# Glycine max GSTU28 Tau class glutathione S-transferase

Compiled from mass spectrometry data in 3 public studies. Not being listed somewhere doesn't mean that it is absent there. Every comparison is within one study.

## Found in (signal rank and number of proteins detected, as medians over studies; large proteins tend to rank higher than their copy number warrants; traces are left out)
* seed — no. 460 of 3500 (1 study)
* alternative protein food — no. 650 of 4300 (1 study)
* root — no. 900 of 5500 (1 study)